Title: Clec4e (C-type lectin domain family 4 member E), Mus musculus

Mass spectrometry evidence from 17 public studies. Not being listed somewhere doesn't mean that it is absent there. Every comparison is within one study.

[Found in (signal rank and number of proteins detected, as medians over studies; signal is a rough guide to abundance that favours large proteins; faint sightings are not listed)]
- lung neutrophils — #1800 of 4200 (1 study)
- IMG microglial cells — #3000 of 7700 (2 studies, 2900 to 3100)
- bone marrow-derived dendritic cells — #1900 of 3200 (1 study)
- J774A.1 cells — #2700 of 5900 (1 study)
- N9 microglia — #3600 of 6300 (1 study)
- spinal cord macrophages — #5000 of 8400 (1 study)

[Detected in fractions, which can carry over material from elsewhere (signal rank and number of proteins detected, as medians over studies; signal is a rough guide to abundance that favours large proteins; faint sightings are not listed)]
- bone marrow, membranes — #2100 of 8500 (1 study)

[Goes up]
- methyl beta-cyclodextrin (6 h) vs vehicle — membrane fraction of bone marrow cells from INR leukemic mice cultured ex vivo — 2.3x (n=3)
- methyl beta-cyclodextrin (24 h) vs vehicle — membrane fraction of bone marrow cells from INR leukemic mice cultured ex vivo — 1.9x (n=3)
- Compound 27 Elovl1 inhibitor (5 days) vs vehicle — cytoplasmic fraction of bone marrow cells from INR leukemic mice co-cultured with bone marrow endothelial cells — 3.7x (n=3)
- Compound 27 Elovl1 inhibitor (7 days) vs vehicle — membrane fraction of bone marrow cells from INR leukemic mice co-cultured with bone marrow endothelial cells — 2.7x (n=3)
- LPS vs untreated — bone marrow-derived macrophages of C57BL/6 mice differentiated in culture with CSF1 — 2.4x (n=3)
- LPS (10 ng/ml, 24 h) vs untreated — bone marrow-derived macrophages differentiated in vitro with M-CSF from C57BL/6J mice — 8.6x (n=4)
- LPS (24 h) vs untreated, in wild type cells — immortalized adult-derived mouse microglial (IMG) cells — 4.9x (n=3)
- LPS (24 h) vs untreated, in Kdm5b knockout cells — immortalized adult-derived mouse microglial (IMG) cells — 3.9x (n=3)
- Mycobacterium tuberculosis infection (MOI 5, 24 h) vs uninfected — J774.2 mouse macrophage cells — 3x (n=3)
- LPS (100 ng/ml, 24 h) vs untrained — macrophages differentiated in culture from mouse Hoxb8 progenitors with M-CSF — 21x (n=4)
- poly(I:C) (10 µg/ml, 24 h) vs untrained — macrophages differentiated in culture from mouse Hoxb8 progenitors with M-CSF — 20x (n=4)
- IFN-γ and LPS (24 h) vs untreated — mouse RAW264.7 macrophage cell line — 9.1x (n=3, technical repeats)
- IFN-γ activation vs resting — phagosomes isolated from RAW264.7 mouse macrophages — 2.2x (n=3)
- LPS vs untreated, in ROSA control knockout cells — RAW264.7-Dox-Cas9 mouse macrophage cells with Cas9 induced by doxycycline — 3.6x (n=3)

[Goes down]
- interleukin-4 (24 h) vs untreated, in wild type cells — immortalized adult-derived mouse microglial (IMG) cells — 1.8x (n=3)
- interleukin-4 (24 h) vs untreated, in Kdm5b knockout cells — immortalized adult-derived mouse microglial (IMG) cells — 1.7x (n=3)
- Slc6a6 (TauT) knockout vs wild type — Lin-negative leukemia stem cells sorted from spleens of leukemic mice — 2x (n=5)

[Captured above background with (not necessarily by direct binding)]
- hydroxylamine-treated vs no-hydroxylamine control, untreated cells — acyl-biotin exchange pull-downs from immortalized mouse bone marrow-derived macrophages — quantified only in untreated HA+ (n=3)
- hydroxylamine-treated vs no-hydroxylamine control, LPS-stimulated cells — acyl-biotin exchange pull-downs from immortalized mouse bone marrow-derived macrophages — quantified only in LPS HA+ (n=3)